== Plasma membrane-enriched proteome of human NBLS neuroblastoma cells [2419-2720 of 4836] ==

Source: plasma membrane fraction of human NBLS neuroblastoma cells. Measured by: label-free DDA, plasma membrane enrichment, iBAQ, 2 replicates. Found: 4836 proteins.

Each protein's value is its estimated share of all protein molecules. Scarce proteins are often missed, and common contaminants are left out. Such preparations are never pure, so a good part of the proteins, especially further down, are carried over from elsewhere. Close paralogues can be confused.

  VEZT Vezatin  17 ppm, known location: cell membrane and cell projection
  PSMD5 26S proteasome non-ATPase regulatory subunit 5  17 ppm
  RRM1 Ribonucleoside-diphosphate reductase large subunit  17 ppm, known location: cytoplasm
  REEP2 Receptor expression-enhancing protein 2  17 ppm, known location: membrane
  IQGAP3 Ras GTPase-activating-like protein IQGAP3  17 ppm
  MSI2 RNA-binding protein Musashi homolog 2  17 ppm, known location: cytoplasm
  ECI2 Enoyl-CoA delta isomerase 2  17 ppm, known location: mitochondrion and peroxisome
  PPIL1 Peptidyl-prolyl cis-trans isomerase-like 1  17 ppm, known location: nucleus
  SYT5 Synaptotagmin-5  17 ppm, known location: cytoplasmic vesicle and secretory vesicle
  CNTN2 Contactin-2  17 ppm, known location: cell membrane
  ATP2A3 Sarcoplasmic/endoplasmic reticulum calcium ATPase 3  17 ppm, known location: nucleus and endoplasmic reticulum
  ERLEC1 Endoplasmic reticulum lectin 1  17 ppm, known location: endoplasmic reticulum
  STRN4 Striatin-4  17 ppm, known location: cytoplasm
  SLC25A10 Mitochondrial dicarboxylate carrier  17 ppm, known location: mitochondrion
  AP3B2 AP-3 complex subunit beta-2  17 ppm, known location: cytoplasmic vesicle and clathrin-coated vesicle membrane
  PDCL3 Phosducin-like protein 3  17 ppm, known location: cytoplasm and perinuclear region
  MVB12A Multivesicular body subunit 12A  17 ppm, known location: cytoplasm and nucleus
  TNPO3 Transportin-3  17 ppm, known location: nucleus and cytoplasm
  NDUFS7 NADH dehydrogenase [ubiquinone] iron-sulfur protein 7, mitochondrial  17 ppm, known location: mitochondrion
  SLC37A3 Sugar phosphate exchanger 3  17 ppm, known location: endoplasmic reticulum and lysosome
  EMC10 ER membrane protein complex subunit 10  17 ppm, known location: endoplasmic reticulum and secreted
  MFAP4 Microfibril-associated glycoprotein 4  17 ppm, known location: secreted and extracellular space
  TM7SF2 Delta(14)-sterol reductase TM7SF2  17 ppm, known location: microsome membrane and endoplasmic reticulum
  SF3B1 Splicing factor 3B subunit 1  17 ppm, known location: nucleus
  COMMD4 COMM domain-containing protein 4  17 ppm, known location: cytoplasm and nucleus
  LYAR Cell growth-regulating nucleolar protein  17 ppm, known location: nucleus and nucleolus
  LEMD2 LEM domain-containing protein 2  17 ppm, known location: nucleus and cytoplasm
  PPM1B Protein phosphatase 1B  17 ppm, known location: cytoplasm and cytosol
  PDGFRB Platelet-derived growth factor receptor beta  16 ppm, known location: cell membrane and cytoplasmic vesicle
  PPIH Peptidyl-prolyl cis-trans isomerase H  16 ppm, known location: nucleus and cytoplasm
  SDF2 Stromal cell-derived factor 2  16 ppm, known location: secreted
  CYB5R1 NADH-cytochrome b5 reductase 1  16 ppm, known location: membrane
  VMA12 Vacuolar ATPase assembly protein VMA12  16 ppm, known location: cytoplasmic vesicle and copi-coated vesicle membrane
  PRKAR1A cAMP-dependent protein kinase type I-alpha regulatory subunit  16 ppm, known location: cell membrane
  TMA16 Translation machinery-associated protein 16  16 ppm, known location: nucleus
  PARP14 Protein mono-ADP-ribosyltransferase PARP14  16 ppm, known location: nucleus and cytoplasm
  GPR180 Integral membrane protein GPR180  16 ppm, known location: membrane
  SLC35C1 GDP-fucose transporter 1  16 ppm, known location: Golgi
  SYNJ2BP Synaptojanin-2-binding protein  16 ppm, known location: mitochondrion
  TLN2 Talin-2  16 ppm, known location: cytoplasm and cell junction
  ATP5MJ ATP synthase F(0) complex subunit j, mitochondrial  16 ppm, known location: mitochondrion
  KPNA4 Importin subunit alpha-3  16 ppm, known location: cytoplasm and nucleus
  SPPL2A Signal peptide peptidase-like 2A  16 ppm, known location: late endosome membrane and lysosome
  SLC27A1 Long-chain fatty acid transport protein 1  16 ppm, known location: cell membrane and endomembrane system
  SRP72 Signal recognition particle subunit SRP72  16 ppm, known location: cytoplasm and endoplasmic reticulum
  OPA3 Optic atrophy 3 protein  16 ppm, known location: mitochondrion
  BCL2L13 Bcl-2-like protein 13  16 ppm, known location: mitochondrion and nucleus
  NCAPH Condensin complex subunit 2  16 ppm, known location: nucleus and cytoplasm
  OS9 Protein OS-9  16 ppm, known location: endoplasmic reticulum
  TRIM37 E3 ubiquitin-protein ligase TRIM37  16 ppm, known location: chromosome and cytoplasm
  GPR176 G-protein coupled receptor 176  16 ppm, known location: cell membrane
  CD302 CD302 antigen  16 ppm, known location: membrane and cell projection
  FAM171B Protein FAM171B  16 ppm, known location: cytoplasmic granule and membrane
  SNRPF Small nuclear ribonucleoprotein F  16 ppm, known location: cytoplasm and cytosol
  CPPED1 Serine/threonine-protein phosphatase CPPED1  16 ppm, known location: cytoplasm
  SUB1 Activated RNA polymerase II transcriptional coactivator p15  16 ppm, known location: nucleus
  HP1BP3 Heterochromatin protein 1-binding protein 3  16 ppm, known location: nucleus and chromosome
  MEST Mesoderm-specific transcript homolog protein  16 ppm, known location: endoplasmic reticulum
  FLRT3 Leucine-rich repeat transmembrane protein FLRT3  16 ppm, known location: cell membrane and presynaptic cell membrane
  APLP2 Amyloid beta precursor like protein 2  16 ppm, known location: cell membrane and nucleus
  GM2A Ganglioside GM2 activator  16 ppm, known location: lysosome
  WASF2 Actin-binding protein WASF2  16 ppm, known location: cytoplasm and cytoskeleton
  TXNDC15 Thioredoxin domain-containing protein 15  16 ppm, known location: cell projection and cilium membrane
  EMC8 ER membrane protein complex subunit 8  16 ppm, known location: endoplasmic reticulum
  YME1L1 ATP-dependent zinc metalloprotease YME1L1  16 ppm, known location: mitochondrion
  TMEM50B Transmembrane protein 50B  16 ppm, known location: endoplasmic reticulum and Golgi
  PBDC1 Protein PBDC1  16 ppm
  MREG Melanoregulin  16 ppm, known location: apical cell membrane and melanosome membrane
  CD44 CD44 antigen  16 ppm, known location: cell membrane and cell projection
  MT-ND4 NADH-ubiquinone oxidoreductase chain 4  16 ppm, known location: mitochondrion
  VPS33A Vacuolar protein sorting-associated protein 33A  16 ppm, known location: cytoplasmic vesicle and late endosome membrane
  EIF5 Eukaryotic translation initiation factor 5  16 ppm, known location: cytoplasm
  P4HA2 Prolyl 4-hydroxylase subunit alpha-2  16 ppm, known location: endoplasmic reticulum
  ACTR10 Actin-related protein 10  15 ppm, known location: cytoplasm and cytoskeleton
  DDX6 Probable ATP-dependent RNA helicase DDX6  15 ppm, known location: cytoplasm and p-body
  TMEM132A Transmembrane protein 132A  15 ppm, known location: Golgi and endoplasmic reticulum
  RAB11FIP1 Rab11 family-interacting protein 1  15 ppm, known location: recycling endosome and cytoplasmic vesicle
  CYP20A1 Cytochrome P450 20A1  15 ppm, known location: membrane
  MINDY1 Ubiquitin carboxyl-terminal hydrolase MINDY-1  15 ppm
  PRRC1 Protein PRRC1  15 ppm, known location: Golgi and cytoplasm
  MLF2 Myeloid leukemia factor 2  15 ppm, known location: cytoplasm and nucleus
  SPOCK1 Testican-1  15 ppm, known location: secreted and extracellular space
  HS6ST2 Heparan-sulfate 6-O-sulfotransferase 2  15 ppm, known location: membrane
  ACAA1 3-ketoacyl-CoA thiolase, peroxisomal  15 ppm, known location: peroxisome
  ADGRG2 Adhesion G-protein coupled receptor G2  15 ppm, known location: apical cell membrane
  SMC4 Structural maintenance of chromosomes protein 4  15 ppm, known location: nucleus and cytoplasm
  SART1 U4/U6.U5 tri-snRNP-associated protein 1  15 ppm, known location: nucleus
  RAB30 Ras-related protein Rab-30  15 ppm, known location: membrane and Golgi
  SPG21 Maspardin  15 ppm, known location: cytoplasm and cytosol
  NANS N-acetylneuraminate-9-phosphate synthase  15 ppm
  ENPP2 Autotaxin  15 ppm, known location: secreted
  CORO7 Coronin-7  15 ppm, known location: Golgi and cytoplasmic vesicle
  TMEFF1 Tomoregulin-1  15 ppm, known location: cell membrane
  ATCAY Caytaxin  15 ppm, known location: cell projection and axon
  C11orf96 Uncharacterized protein C11orf96  15 ppm, known location: cytoplasm
  RBM39 RNA-binding protein 39  15 ppm, known location: nucleus
  HNRNPAB Heterogeneous nuclear ribonucleoprotein A/B  15 ppm, known location: nucleus and cytoplasm
  TOLLIP Toll-interacting protein  15 ppm, known location: cytoplasm and endosome
  DCUN1D3 DCN1-like protein 3  15 ppm, known location: cell membrane and cytoplasm
  SHMT2 Serine hydroxymethyltransferase, mitochondrial  15 ppm, known location: mitochondrion and cytoplasm
  EPHA2 Ephrin type-A receptor 2  15 ppm, known location: cell membrane and cell projection
  GGCT Gamma-glutamylcyclotransferase  15 ppm
  SH3GLB2 Endophilin-B2  15 ppm, known location: cytoplasm
  DCLK1 Serine/threonine-protein kinase DCLK1  15 ppm
  GALNT13 Polypeptide N-acetylgalactosaminyltransferase 13  15 ppm, known location: Golgi
  DPP3 Dipeptidyl peptidase 3  15 ppm, known location: cytoplasm and cytosol
  ABCC5 ATP-binding cassette sub-family C member 5  15 ppm, known location: basolateral cell membrane and Golgi
  GPD2 Glycerol-3-phosphate dehydrogenase, mitochondrial  15 ppm, known location: mitochondrion
  MGAT5 Alpha-1,6-mannosylglycoprotein 6-beta-N-acetylglucosaminyltransferase A  15 ppm, known location: Golgi and secreted
  TPRG1L Tumor protein p63-regulated gene 1-like protein  15 ppm, known location: cytoplasmic vesicle and secretory vesicle
  TMEM65 Transmembrane protein 65  15 ppm, known location: cell membrane and mitochondrion
  RGMB Repulsive guidance molecule B  15 ppm, known location: cell membrane and membrane raft
  MTFP1 Mitochondrial fission process protein 1  15 ppm, known location: mitochondrion
  VKORC1 Vitamin K epoxide reductase complex subunit 1  15 ppm, known location: endoplasmic reticulum
  MACF1 Microtubule-actin cross-linking factor 1, isoforms 1/2/3/4/5  15 ppm, known location: cytoplasm and cytoskeleton
  MAPK8IP3 C-Jun-amino-terminal kinase-interacting protein 3  15 ppm, known location: cytoplasm and Golgi
  TMEM128 Transmembrane protein 128  15 ppm, known location: membrane
  GID8 Glucose-induced degradation protein 8 homolog  15 ppm, known location: cytoplasm and nucleus
  CPNE2 Copine-2  15 ppm, known location: cytoplasm and nucleus
  SNF8 Vacuolar-sorting protein SNF8  15 ppm, known location: cytoplasm and endosome membrane
  IFI30 Gamma-interferon-inducible lysosomal thiol reductase  15 ppm, known location: secreted and lysosome
  SLC19A2 Thiamine transporter 1  15 ppm, known location: cell membrane
  CCDC124 Coiled-coil domain-containing protein 124  15 ppm, known location: cytoplasm and cytoskeleton
  PCDHB2 Protocadherin beta-2  15 ppm, known location: cell membrane
  BORCS8 BLOC-1-related complex subunit 8  15 ppm, known location: lysosome
  NDUFB7 NADH dehydrogenase [ubiquinone] 1 beta subcomplex subunit 7  15 ppm, known location: mitochondrion
  ATAD3B ATPase family AAA domain-containing protein 3B  14 ppm, known location: mitochondrion
  RRAGC Ras-related GTP-binding protein C  14 ppm, known location: cytoplasm and nucleus
  ELAVL1 ELAV-like protein 1  14 ppm, known location: cytoplasm and nucleus
  CHRNB4 Neuronal acetylcholine receptor subunit beta-4  14 ppm, known location: synaptic cell membrane and cell membrane
  HPCAL4 Hippocalcin-like protein 4  14 ppm
  HNRNPH2 Heterogeneous nuclear ribonucleoprotein H2  14 ppm, known location: nucleus and nucleoplasm
  UBA3 NEDD8-activating enzyme E1 catalytic subunit  14 ppm
  UNC5A Netrin receptor UNC5A  14 ppm, known location: cell membrane and membrane raft
  NSUN2 RNA cytosine C(5)-methyltransferase NSUN2  14 ppm, known location: nucleus and nucleolus
  GBF1 Golgi-specific brefeldin A-resistance guanine nucleotide exchange factor 1  14 ppm, known location: Golgi and endoplasmic reticulum
  ABHD17C Alpha/beta hydrolase domain-containing protein 17C  14 ppm, known location: recycling endosome membrane and cell projection
  ITPR2 Inositol 1,4,5-trisphosphate-gated calcium channel ITPR2  14 ppm, known location: endoplasmic reticulum and cytoplasmic vesicle
  GALNT6 Polypeptide N-acetylgalactosaminyltransferase 6  14 ppm, known location: Golgi
  ATG4B Cysteine protease ATG4B  14 ppm, known location: cytoplasm and cytosol
  RECQL ATP-dependent DNA helicase Q1  14 ppm, known location: nucleus
  GLUD1/GLUD2 Glutamate dehydrogenase 1, mitochondrial  14 ppm, known location: mitochondrion and endoplasmic reticulum
  HADH Hydroxyacyl-coenzyme A dehydrogenase, mitochondrial  14 ppm, known location: mitochondrion
  KIF21A Kinesin-like protein KIF21A  14 ppm, known location: cytoplasm and cytoskeleton
  P3H4 Endoplasmic reticulum protein SC65  14 ppm, known location: endoplasmic reticulum
  EPS15L1 Epidermal growth factor receptor substrate 15-like 1  14 ppm, known location: cell membrane and nucleus
  PLPP3 Phospholipid phosphatase 3  14 ppm, known location: cell membrane and basolateral cell membrane
  STX3 Syntaxin-3  14 ppm, known location: apical cell membrane and nucleus
  CLCN5 H(+)/Cl(-) exchange transporter 5  14 ppm, known location: Golgi and endosome membrane
  MRPL50 Large ribosomal subunit protein mL50  14 ppm, known location: mitochondrion
  HSP90AB4P Putative heat shock protein HSP 90-beta 4  14 ppm, known location: cytoplasm
  GATD3 Glutamine amidotransferase-like class 1 domain-containing protein 3, mitochondrial  14 ppm, known location: mitochondrion
  COLEC11 Collectin-11  14 ppm, known location: secreted
  PSIP1 PC4 and SFRS1-interacting protein  14 ppm, known location: nucleus
  PHF6 PHD finger protein 6  14 ppm, known location: nucleus and nucleolus
  VAC14 Protein VAC14 homolog  14 ppm, known location: endosome membrane and microsome membrane
  COMMD3 COMM domain-containing protein 3  14 ppm, known location: cytoplasm and nucleus
  MAP1A Microtubule-associated protein 1A  14 ppm, known location: cytoplasm and cytoskeleton
  MAPK1 Mitogen-activated protein kinase 1  14 ppm, known location: cytoplasm and cytoskeleton
  PDCD4 Programmed cell death protein 4  14 ppm, known location: nucleus and cytoplasm
  ALG3 Dol-P-Man:Man(5)GlcNAc(2)-PP-Dol alpha-1,3-mannosyltransferase  14 ppm, known location: endoplasmic reticulum
  APRT Adenine phosphoribosyltransferase  14 ppm, known location: cytoplasm
  TMEM219 Insulin-like growth factor-binding protein 3 receptor  14 ppm, known location: cell membrane
  RPH3A Rabphilin-3A  14 ppm, known location: cytoplasmic vesicle and secretory vesicle
  VMA22 Vacuolar ATPase assembly protein VMA22  14 ppm, known location: endosome and lysosome
  TAX1BP3 Tax1-binding protein 3  14 ppm, known location: cytoplasm and nucleus
  CIAO1 Probable cytosolic iron-sulfur protein assembly protein CIAO1  14 ppm, known location: cytoplasm
  ATP9A Probable phospholipid-transporting ATPase IIA  14 ppm, known location: early endosome membrane and recycling endosome membrane
  PRKCE Protein kinase C epsilon type  14 ppm, known location: cytoplasm and cytoskeleton
  TSNAX Translin-associated protein X  14 ppm, known location: cytoplasm and perinuclear region
  TRIM4 E3 ubiquitin-protein ligase TRIM4  14 ppm, known location: cytoplasm
  CLVS2 Clavesin-2  14 ppm, known location: Golgi and cytoplasmic vesicle
  LGALS3BP Galectin-3-binding protein  14 ppm, known location: secreted and extracellular space
  SV2B Synaptic vesicle glycoprotein 2B  14 ppm, known location: cytoplasmic vesicle and secretory vesicle
  VPS37C Vacuolar protein sorting-associated protein 37C  14 ppm, known location: late endosome membrane
  MRPL24 Large ribosomal subunit protein uL24m  14 ppm, known location: mitochondrion
  SLC29A2 Equilibrative nucleoside transporter 2  14 ppm, known location: apical cell membrane and basolateral cell membrane
  PCNX3 Pecanex-like protein 3  14 ppm, known location: membrane
  RETREG2 Reticulophagy regulator 2  14 ppm, known location: endoplasmic reticulum
  ZNRD2 Protein ZNRD2  14 ppm, known location: cytoplasm
  VPS4B Vacuolar protein sorting-associated protein 4B  14 ppm, known location: late endosome membrane
  ARHGAP36 Rho GTPase-activating protein 36  14 ppm
  SF3B3 Splicing factor 3B subunit 3  14 ppm, known location: nucleus
  UBTF Nucleolar transcription factor 1  14 ppm, known location: nucleus and nucleolus
  WDR77 Methylosome protein WDR77  14 ppm, known location: nucleus and cytoplasm
  SLC41A3 Solute carrier family 41 member 3  14 ppm, known location: mitochondrion
  CAMLG Guided entry of tail-anchored proteins factor CAMLG  14 ppm, known location: endoplasmic reticulum
  UBR4 E3 ubiquitin-protein ligase UBR4  14 ppm, known location: cytoplasm and cytoskeleton
  ZNF428 Zinc finger protein 428  14 ppm
  BDH1 D-beta-hydroxybutyrate dehydrogenase, mitochondrial  14 ppm, known location: mitochondrion
  MAP7D1 MAP7 domain-containing protein 1  14 ppm, known location: cytoplasm and cytoskeleton
  ARV1 Protein ARV1  14 ppm, known location: endoplasmic reticulum
  RNF149 E3 ubiquitin-protein ligase RNF149  14 ppm, known location: membrane
  MRTFB Myocardin-related transcription factor B  14 ppm, known location: nucleus
  CDC42BPB Serine/threonine-protein kinase MRCK beta  14 ppm, known location: cytoplasm and cell membrane
  SHC1 SHC-transforming protein 1  14 ppm, known location: cytoplasm and cell junction
  FAM241B Protein FAM241B  13 ppm, known location: membrane
  LHFPL4 LHFPL tetraspan subfamily member 4 protein  13 ppm, known location: cell projection and dendrite
  RFT1 Man(5)GlcNAc(2)-PP-dolichol translocation protein RFT1  13 ppm, known location: endoplasmic reticulum
  COMMD5 COMM domain-containing protein 5  13 ppm, known location: cytoplasm and nucleus
  CLCN4 H(+)/Cl(-) exchange transporter 4  13 ppm, known location: early endosome membrane and late endosome membrane
  HINT3 Adenosine 5'-monophosphoramidase HINT3  13 ppm, known location: cytoplasm and nucleus
  PI15 Peptidase inhibitor 15  13 ppm, known location: secreted
  MAEA E3 ubiquitin-protein transferase MAEA  13 ppm, known location: cytoplasm and nucleus
  RB1CC1 RB1-inducible coiled-coil protein 1  13 ppm, known location: nucleus and cytoplasm
  SNX4 Sorting nexin-4  13 ppm, known location: early endosome membrane
  UBE2Z Ubiquitin-conjugating enzyme E2 Z  13 ppm, known location: cytoplasm and nucleus
  TTC1 Tetratricopeptide repeat protein 1  13 ppm
  TAOK1 Serine/threonine-protein kinase TAO1  13 ppm, known location: cytoplasm
  PSMD9 26S proteasome non-ATPase regulatory subunit 9  13 ppm
  ST6GAL1 Beta-galactoside alpha-2,6-sialyltransferase 1  13 ppm, known location: Golgi and secreted
  NCAPG Condensin complex subunit 3  13 ppm, known location: nucleus and cytoplasm
  NECAP1 Adaptin ear-binding coat-associated protein 1  13 ppm, known location: cytoplasmic vesicle and clathrin-coated vesicle membrane
  PTPRM Receptor-type tyrosine-protein phosphatase mu  13 ppm, known location: cell membrane
  MIA2 Melanoma inhibitory activity protein 2  13 ppm, known location: endoplasmic reticulum
  PLPBP Pyridoxal phosphate homeostasis protein  13 ppm
  ARMC10 Armadillo repeat-containing protein 10  13 ppm, known location: endoplasmic reticulum and mitochondrion
  RIMOC1 RAB7A-interacting MON1-CCZ1 complex subunit 1  13 ppm, known location: cytoplasm and cytosol
  TMEM164 Transmembrane protein 164  13 ppm, known location: membrane
  PFDN6 Prefoldin subunit 6  13 ppm
  TMEM11 Transmembrane protein 11, mitochondrial  13 ppm, known location: mitochondrion
  CYFIP2 Cytoplasmic FMR1-interacting protein 2  13 ppm, known location: cytoplasm and nucleus
  PPP5C Serine/threonine-protein phosphatase 5  13 ppm, known location: nucleus and cytoplasm
  PIP4K2B Phosphatidylinositol 5-phosphate 4-kinase type-2 beta  13 ppm, known location: endoplasmic reticulum and cell membrane
  ARMCX3 Armadillo repeat-containing X-linked protein 3  13 ppm, known location: mitochondrion and cytoplasm
  STAM Signal transducing adapter molecule 1  13 ppm, known location: cytoplasm and early endosome membrane
  WASHC4 WASH complex subunit 4  13 ppm, known location: early endosome
  SLC2A6 Solute carrier family 2, facilitated glucose transporter member 6  13 ppm, known location: lysosome
  PEG10 Retrotransposon-derived protein PEG10  13 ppm, known location: extracellular vesicle membrane and cytoplasm
  TRIP12 E3 ubiquitin-protein ligase TRIP12  13 ppm, known location: nucleus and nucleoplasm
  SMARCE1 SWI/SNF-related matrix-associated actin-dependent regulator of chromatin subfamily E member 1  13 ppm, known location: nucleus
  MRPL44 Large ribosomal subunit protein mL44  13 ppm, known location: mitochondrion
  KCTD14 BTB/POZ domain-containing protein KCTD14  13 ppm
  C2orf72 Uncharacterized protein C2orf72  13 ppm
  ASPH Aspartyl/asparaginyl beta-hydroxylase  13 ppm, known location: endoplasmic reticulum and sarcoplasmic reticulum membrane
  ABHD14B Putative protein-lysine deacylase ABHD14B  13 ppm, known location: cytoplasm and nucleus
  LSAMP Limbic system-associated membrane protein  13 ppm, known location: cell membrane
  SNX2 Sorting nexin-2  13 ppm, known location: early endosome membrane and cell projection
  GPC4 Glypican-4  13 ppm, known location: cell membrane and secreted
  DENR Density-regulated protein  13 ppm, known location: cytoplasm
  PSMD14 26S proteasome non-ATPase regulatory subunit 14  13 ppm
  MAD2L1 Mitotic spindle assembly checkpoint protein MAD2A  13 ppm, known location: nucleus and chromosome
  TMEM175 Endosomal/lysosomal proton channel TMEM175  13 ppm, known location: endosome membrane and lysosome
  DLD Dihydrolipoyl dehydrogenase, mitochondrial  13 ppm, known location: mitochondrion and nucleus
  MRPL49 Large ribosomal subunit protein mL49  13 ppm, known location: mitochondrion
  PCDHGC3 Protocadherin gamma-C3  13 ppm, known location: cell membrane
  SUCO SUN domain-containing ossification factor  13 ppm, known location: rough endoplasmic reticulum membrane
  PLEKHO2 Pleckstrin homology domain-containing family O member 2  13 ppm
  GRHPR Glyoxylate reductase/hydroxypyruvate reductase  13 ppm
  MRPL16 Large ribosomal subunit protein uL16m  13 ppm, known location: mitochondrion
  GLT8D1 Glycosyltransferase 8 domain-containing protein 1  13 ppm, known location: membrane
  ACVR1B Activin receptor type-1B  13 ppm, known location: cell membrane
  HAX1 HCLS1-associated protein X-1  13 ppm, known location: mitochondrion and endoplasmic reticulum
  ASIC1 Acid-sensing ion channel 1  13 ppm, known location: cell membrane and postsynaptic cell membrane
  SNRPB2 U2 small nuclear ribonucleoprotein B''  12 ppm, known location: nucleus
  UCHL5 Ubiquitin carboxyl-terminal hydrolase isozyme L5  12 ppm, known location: cytoplasm and nucleus
  NAGK N-acetyl-D-glucosamine kinase  12 ppm
  HTRA2 Serine protease HTRA2, mitochondrial  12 ppm, known location: mitochondrion and endoplasmic reticulum
  DDX19A ATP-dependent RNA helicase DDX19A  12 ppm, known location: cytoplasm and nucleus
  SUSD5 Sushi domain-containing protein 5  12 ppm, known location: membrane
  NUP205 Nuclear pore complex protein Nup205  12 ppm, known location: nucleus and nuclear pore complex
  TBP TATA-box-binding protein  12 ppm, known location: nucleus
  FAM107B Protein FAM107B  12 ppm
  HNRNPLL Heterogeneous nuclear ribonucleoprotein L-like  12 ppm
  EIF2AK2 Interferon-induced, double-stranded RNA-activated protein kinase  12 ppm, known location: cytoplasm and nucleus
  TBC1D24 TBC1 domain family member 24  12 ppm, known location: cell membrane and cytoplasm
  RBMX RNA-binding motif protein, X chromosome  12 ppm, known location: nucleus
  CAMK4 Calcium/calmodulin-dependent protein kinase type IV  12 ppm, known location: cytoplasm and nucleus
  PLCB4 1-phosphatidylinositol 4,5-bisphosphate phosphodiesterase beta-4  12 ppm, known location: cell membrane
  ZDHHC21 Palmitoyltransferase ZDHHC21  12 ppm, known location: Golgi and cell membrane
  SF3B4 Splicing factor 3B subunit 4  12 ppm, known location: nucleus
  EEPD1 Endonuclease/exonuclease/phosphatase family domain-containing protein 1  12 ppm
  ALG9 Alpha-1,2-mannosyltransferase ALG9  12 ppm, known location: endoplasmic reticulum
  FKBP5 Peptidyl-prolyl cis-trans isomerase FKBP5  12 ppm, known location: cytoplasm and nucleus
  PUF60 Poly(U)-binding-splicing factor PUF60  12 ppm, known location: nucleus
  CHPF2 Chondroitin sulfate glucuronyltransferase  12 ppm, known location: Golgi
  SLC39A11 Zinc transporter ZIP11  12 ppm, known location: cell membrane and nucleus
  EIF4B Eukaryotic translation initiation factor 4B  12 ppm
  APLP1 Amyloid beta precursor like protein 1  12 ppm, known location: cell membrane and cytoplasm
  PIP4K2C Phosphatidylinositol 5-phosphate 4-kinase type-2 gamma  12 ppm, known location: endoplasmic reticulum and cytoplasm
  FLYWCH2 FLYWCH family member 2  12 ppm
  CIAPIN1 Anamorsin  12 ppm, known location: cytoplasm and nucleus
  SH3GLB1 Endophilin-B1  12 ppm, known location: cytoplasm and Golgi
  DIAPH1 Protein diaphanous homolog 1  12 ppm, known location: cell membrane and cell projection
  ARHGAP18 Rho GTPase-activating protein 18  12 ppm, known location: cytoplasm
  MYBBP1A Myb-binding protein 1A  12 ppm, known location: cytoplasm and nucleus
  TIMM17B Mitochondrial import inner membrane translocase subunit Tim17-B  12 ppm, known location: mitochondrion
  AGFG1 Arf-GAP domain and FG repeat-containing protein 1  12 ppm, known location: nucleus and cytoplasmic vesicle
  TFCP2 Alpha-globin transcription factor CP2  12 ppm, known location: nucleus
  SLC33A1 Acetyl-coenzyme A transporter 1  12 ppm, known location: endoplasmic reticulum
  SLC25A12 Electrogenic aspartate/glutamate antiporter SLC25A12, mitochondrial  12 ppm, known location: mitochondrion
  LRP11 Low-density lipoprotein receptor-related protein 11  12 ppm, known location: membrane
  TMEM70 Transmembrane protein 70, mitochondrial  12 ppm, known location: mitochondrion
  PLD2 Phospholipase D2  12 ppm, known location: cell membrane
  PROM1 Prominin-1  12 ppm, known location: apical cell membrane and cell projection
  PYM1 Partner of Y14 and mago  12 ppm, known location: cytoplasm and nucleus
  DCUN1D1 DCN1-like protein 1  12 ppm, known location: nucleus and cytoplasm
  EFNB2 Ephrin-B2  12 ppm, known location: cell membrane and cell junction
  NT5DC2 5'-nucleotidase domain-containing protein 2  12 ppm, known location: cytoplasm
  SORL1 Sortilin-related receptor  12 ppm, known location: Golgi and endosome membrane
  CDH11 Cadherin-11  12 ppm, known location: cell membrane
  ROBO2 Roundabout homolog 2  12 ppm, known location: membrane